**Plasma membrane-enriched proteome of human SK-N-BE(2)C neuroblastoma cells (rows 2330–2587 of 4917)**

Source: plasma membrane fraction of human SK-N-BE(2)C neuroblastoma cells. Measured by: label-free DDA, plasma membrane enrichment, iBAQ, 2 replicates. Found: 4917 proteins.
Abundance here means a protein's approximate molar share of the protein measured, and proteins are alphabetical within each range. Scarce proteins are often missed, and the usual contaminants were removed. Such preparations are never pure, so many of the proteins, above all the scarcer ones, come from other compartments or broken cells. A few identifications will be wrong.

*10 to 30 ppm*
- AATF, Protein AATF
- ACTL6A, Actin-like protein 6A
- ADAR, Double-stranded RNA-specific adenosine deaminase
- ADGRL1, Adhesion G protein-coupled receptor L1
- AGAP1, Arf-GAP with GTPase, ANK repeat and PH domain-containing protein 1
- AGAP3, Arf-GAP with GTPase, ANK repeat and PH domain-containing protein 3
- AGPAT5, 1-acyl-sn-glycerol-3-phosphate acyltransferase epsilon
- AHCYL1, S-adenosylhomocysteine hydrolase-like protein 1
- ANTXR1, Anthrax toxin receptor 1
- AP3D1, AP-3 complex subunit delta-1
- ARL15, ADP-ribosylation factor-like protein 15
- ARPC3, Actin-related protein 2/3 complex subunit 3
- ASNS, Asparagine synthetase [glutamine-hydrolyzing]
- B4GALT7, Beta-1,4-galactosyltransferase 7
- BCAS2, Pre-mRNA-splicing factor SPF27
- BLVRA, Biliverdin reductase A
- BNIP3, BCL2/adenovirus E1B 19 kDa protein-interacting protein 3
- BORCS5, BLOC-1-related complex subunit 5
- BZW1, eIF5-mimic protein 2
- C1GALT1C1, C1GALT1-specific chaperone 1
- C2CD5, C2 domain-containing protein 5
- C6orf89, Bombesin receptor-activated protein C6orf89
- CACNG4, Voltage-dependent calcium channel gamma-4 subunit
- CADM2, Cell adhesion molecule 2
- CAPN2, Calpain-2 catalytic subunit
- CBX3, Chromobox protein homolog 3
- CCAR2, Cell cycle and apoptosis regulator protein 2
- CCDC124, Coiled-coil domain-containing protein 124
- CCDC51, Mitochondrial potassium channel
- CCDC90B, Coiled-coil domain-containing protein 90B, mitochondrial
- CD276, CD276 antigen
- CDC20B, Cell division cycle protein 20 homolog B
- CDC42BPA, Serine/threonine-protein kinase MRCK alpha
- CDK4, Cyclin-dependent kinase 4
- CHMP4B, Charged multivesicular body protein 4b
- CHORDC1, Cysteine and histidine-rich domain-containing protein 1
- CIRBP, Cold-inducible RNA-binding protein
- CMPK1, UMP-CMP kinase
- CNNM2, Metal transporter CNNM2
- COA6, Cytochrome c oxidase assembly factor 6 homolog
- COPS3, COP9 signalosome complex subunit 3
- COPS5, COP9 signalosome complex subunit 5
- COQ6, Ubiquinone biosynthesis monooxygenase COQ6, mitochondrial
- CORO7, Coronin-7
- CSDE1, Cold shock domain-containing protein E1
- CSK, Tyrosine-protein kinase CSK
- CSTB, Cystatin-B
- CXADR, Coxsackievirus and adenovirus receptor
- DGAT1, Diacylglycerol O-acyltransferase 1
- DIABLO, Diablo IAP-binding mitochondrial protein
- DPP6, A-type potassium channel modulatory protein DPP6
- DPY19L4, Probable C-mannosyltransferase DPY19L4
- DTYMK, Thymidylate kinase
- DYNC1I2, Cytoplasmic dynein 1 intermediate chain 2
- EDC4, Enhancer of mRNA-decapping protein 4
- EFNB3, Ephrin-B3
- EIF3D, Eukaryotic translation initiation factor 3 subunit D
- EIF4G2, Eukaryotic translation initiation factor 4 gamma 2
- EIF5B, Eukaryotic translation initiation factor 5B
- ENPP2, Autotaxin
- ENY2, Transcription and mRNA export factor ENY2
- EPHB4, Ephrin type-B receptor 4
- EPS15L1, Epidermal growth factor receptor substrate 15-like 1
- ERLEC1, Endoplasmic reticulum lectin 1
- EXOC4, Exocyst complex component 4
- EXOSC6, Exosome complex component MTR3
- EXTL3, Exostosin-like 3
- FAR1, Fatty acyl-CoA reductase 1
- FAR2, Fatty acyl-CoA reductase 2
- FUBP3, Far upstream element-binding protein 3
- GALNS, N-acetylgalactosamine-6-sulfatase
- GALNT13, Polypeptide N-acetylgalactosaminyltransferase 13
- GATD3, Glutamine amidotransferase-like class 1 domain-containing protein 3, mitochondrial
- GET4, Golgi to ER traffic protein 4 homolog
- GFRA2, GDNF family receptor alpha-2
- GLT8D1, Glycosyltransferase 8 domain-containing protein 1
- GMPS, GMP synthase [glutamine-hydrolyzing]
- GNA12, Guanine nucleotide-binding protein subunit alpha-12
- GNPNAT1, Glucosamine 6-phosphate N-acetyltransferase
- GPN3, GPN-loop GTPase 3
- GPS1, COP9 signalosome complex subunit 1
- GRWD1, Glutamate-rich WD repeat-containing protein 1
- GSPT2, Eukaryotic peptide chain release factor GTP-binding subunit ERF3B
- GSTT2B/GSTT2, Glutathione S-transferase theta-2B
- HAT1, Histone acetyltransferase type B catalytic subunit
- HGF, Hepatocyte growth factor
- HP1BP3, Heterochromatin protein 1-binding protein 3
- HSD17B7, 3-keto-steroid reductase/17-beta-hydroxysteroid dehydrogenase 7
- HSDL1, Inactive hydroxysteroid dehydrogenase-like protein 1
- HSPA13, Heat shock 70 kDa protein 13
- IDH3A, Isocitrate dehydrogenase [NAD] subunit alpha, mitochondrial
- IMPA1, Inositol monophosphatase 1
- IMPDH1, Inosine-5'-monophosphate dehydrogenase 1
- INSR, Insulin receptor
- KCNJ12/KCNJ18, ATP-sensitive inward rectifier potassium channel 12
- KIAA1549, UPF0606 protein KIAA1549
- KIF1A, Kinesin-like protein KIF1A
- LGALS3BP, Galectin-3-binding protein
- LIMCH1, LIM and calponin homology domains-containing protein 1
- LMAN2L, VIP36-like protein
- LMF1, Lipase maturation factor 1
- LMF2, Lipase maturation factor 2
- LMNA, Prelamin-A/C
- LRP1, Prolow-density lipoprotein receptor-related protein 1
- LRRC40, Leucine-rich repeat-containing protein 40
- LRRC47, Leucine-rich repeat-containing protein 47
- LRRC8B, Volume-regulated anion channel subunit LRRC8B
- MACROD1, ADP-ribose glycohydrolase MACROD1
- MAD2L1, Mitotic spindle assembly checkpoint protein MAD2A
- MAN2A1, Alpha-mannosidase 2
- MANEA, Glycoprotein endo-alpha-1,2-mannosidase
- MANEAL, Glycoprotein endo-alpha-1,2-mannosidase-like protein
- MARCHF6, E3 ubiquitin-protein ligase MARCHF6
- MCC, Colorectal mutant cancer protein
- MCM3, DNA replication licensing factor MCM3
- ME2, NAD-dependent malic enzyme, mitochondrial
- MELTF, Melanotransferrin
- MGAT1, Alpha-1,3-mannosyl-glycoprotein 2-beta-N-acetylglucosaminyltransferase
- MMS19, MMS19 nucleotide excision repair protein homolog
- MORF4L1, Mortality factor 4-like protein 1
- MRPL15, Large ribosomal subunit protein uL15m
- MRPL47, Large ribosomal subunit protein uL29m
- MRPL58, Large ribosomal subunit protein mL62
- MRPS16, Small ribosomal subunit protein bS16m
- MRPS31, Small ribosomal subunit protein mS31
- MRPS35, Small ribosomal subunit protein mS35
- MSI2, RNA-binding protein Musashi homolog 2
- MT-CO1, Cytochrome c oxidase subunit 1
- MTARC1, Mitochondrial amidoxime-reducing component 1
- MYEF2, Myelin expression factor 2
- MYO19, Unconventional myosin-XIX
- NANS, N-acetylneuraminate-9-phosphate synthase
- NCAPG, Condensin complex subunit 3
- NEFL, Neurofilament light polypeptide
- NEU3, Sialidase-3
- NHERF2, Na(+)/H(+) exchange regulatory cofactor NHE-RF2
- NINJ1, Ninjurin-1
- NKAIN1, Sodium/potassium-transporting ATPase subunit beta-1-interacting protein 1
- NME4, Nucleoside diphosphate kinase, mitochondrial
- NOC2L, Nucleolar complex protein 2 homolog
- NOL6, Nucleolar protein 6
- NOL7, U3 small nucleolar RNA-associated protein NOL7
- NRSN2, Neurensin-2
- NSUN2, RNA cytosine C(5)-methyltransferase NSUN2
- NUP54, Nucleoporin p54
- OGFOD3, 2-oxoglutarate and iron-dependent oxygenase domain-containing protein 3
- OS9, Protein OS-9
- OXSR1, Serine/threonine-protein kinase OSR1
- PABPC4, Polyadenylate-binding protein 4
- PACSIN3, Protein kinase C and casein kinase substrate in neurons protein 3
- PAQR3, Progestin and adipoQ receptor family member 3
- PAWR, PRKC apoptosis WT1 regulator protein
- PCDHB16, Protocadherin beta-16
- PDAP1, 28 kDa heat- and acid-stable phosphoprotein
- PDCL3, Phosducin-like protein 3
- PDF, Peptide deformylase, mitochondrial
- PDXP, Chronophin
- PLEKHA6, Pleckstrin homology domain-containing family A member 6
- PNPLA6, Patatin-like phospholipase domain-containing protein 6
- PPFIA1, Liprin-alpha-1
- PPIF, Peptidyl-prolyl cis-trans isomerase F, mitochondrial
- PPME1, Protein phosphatase methylesterase 1
- PPP1R9B, Neurabin-2
- PSMB7, Proteasome subunit beta type-7
- PSMD5, 26S proteasome non-ATPase regulatory subunit 5
- PTP4A3, Protein tyrosine phosphatase type IVA 3
- PUF60, Poly(U)-binding-splicing factor PUF60
- PWP2, Periodic tryptophan protein 2 homolog
- PYGB, Glycogen phosphorylase, brain form
- RAB27A, Ras-related protein Rab-27A
- RAE1, mRNA export factor RAE1
- RANBP6, Ran-binding protein 6
- RAVER1, Ribonucleoprotein PTB-binding 1
- RBM8A, RNA-binding protein 8A
- RECK, Reversion-inducing cysteine-rich protein with Kazal motifs
- REEP2, Receptor expression-enhancing protein 2
- REEP4, Receptor expression-enhancing protein 4
- RETREG2, Reticulophagy regulator 2
- RFC3, Replication factor C subunit 3
- RFK, Riboflavin kinase
- RGMB, Repulsive guidance molecule B
- RGS19, Regulator of G-protein signaling 19
- RGS5, Regulator of G-protein signaling 5
- RHOBTB3, Rho-related BTB domain-containing protein 3
- RHOU, Rho-related GTP-binding protein RhoU
- RNASET2, Ribonuclease T2
- RNF13, E3 ubiquitin-protein ligase RNF13
- RNF167, E3 ubiquitin-protein ligase RNF167
- RNF7, RING-box protein 2
- RRBP1, Ribosome-binding protein 1
- RRP9, U3 small nucleolar RNA-interacting protein 2
- RSPRY1, RING finger and SPRY domain-containing protein 1
- SAE1, SUMO-activating enzyme subunit 1
- SAFB, Scaffold attachment factor B1
- SAR1A, Small COPII coat GTPase SAR1A
- SCRN1, Secernin-1
- SDC1, Syndecan-1
- SEC23A, Protein transport protein Sec23A
- SEZ6L, Seizure 6-like protein
- SGPP1, Sphingosine-1-phosphate phosphatase 1
- SH3BGRL2, SH3 domain-binding glutamic acid-rich-like protein 2
- SH3GLB1, Endophilin-B1
- SHPRH, E3 ubiquitin-protein ligase SHPRH
- SIL1, Nucleotide exchange factor SIL1
- SLC25A17, Peroxisomal membrane protein PMP34
- SLC27A1, Long-chain fatty acid transport protein 1
- SLC27A3, Long-chain fatty acid transport protein 3
- SLC29A1, Equilibrative nucleoside transporter 1
- SLC2A3/SLC2A14, Solute carrier family 2, facilitated glucose transporter member 3
- SLC35A3, UDP-N-acetylglucosamine transporter
- SLC35B1, Solute carrier family 35 member B1
- SLC35B4, Nucleotide sugar transporter SLC35B4
- SLC35F2, Solute carrier family 35 member F2
- SLC38A7, Sodium-coupled neutral amino acid transporter 7
- SLC39A1, Zinc transporter ZIP1
- SLC44A2, Choline transporter-like protein 2
- SLC5A3, Sodium/myo-inositol cotransporter
- SNRPA, U1 small nuclear ribonucleoprotein A
- SNX4, Sorting nexin-4
- ST8SIA3, Alpha-N-acetylneuraminate alpha-2,8-sialyltransferase ST8SIA3
- STAT1, Signal transducer and activator of transcription 1-alpha/beta
- STK24, Serine/threonine-protein kinase 24
- STOML1, Stomatin-like protein 1
- STX5, Syntaxin-5
- STXBP5, Syntaxin-binding protein 5
- SULF2, Extracellular sulfatase Sulf-2
- TBC1D24, TBC1 domain family member 24
- TBCE, Tubulin-specific chaperone E
- TBL3, Transducin beta-like protein 3
- TMA16, Translation machinery-associated protein 16
- TMEM108, Transmembrane protein 108
- TMEM115, Transmembrane protein 115
- TMEM184B, Transmembrane protein 184B
- TMEM41B, Transmembrane protein 41B
- TNFRSF21, Tumor necrosis factor receptor superfamily member 21
- TNPO2, Transportin-2
- TNPO3, Transportin-3
- TOMM34, Mitochondrial import receptor subunit TOM34
- TPM1, Tropomyosin alpha-1 chain
- TPST2, Protein-tyrosine sulfotransferase 2
- TRAPPC1, Trafficking protein particle complex subunit 1
- TRMT112, Multifunctional methyltransferase subunit TRM112-like protein
- TSPAN7, Tetraspanin-7
- TYW1, S-adenosyl-L-methionine-dependent tRNA 4-demethylwyosine synthase TYW1
- UBXN1, UBX domain-containing protein 1
- USO1, General vesicular transport factor p115
- UXS1, UDP-glucuronic acid decarboxylase 1
- VAC14, Protein VAC14 homolog
- VASN, Vasorin
- VCL, Vinculin
- VPS26A, Vacuolar protein sorting-associated protein 26A
- WASHC4, WASH complex subunit 4
- WASHC5, WASH complex subunit 5
- WDR43, WD repeat-containing protein 43
- XKR7, XK-related protein 7
- XPNPEP1, Xaa-Pro aminopeptidase 1
- ZC3HC1, Zinc finger C3HC-type protein 1
- ZDHHC7, Palmitoyltransferase ZDHHC7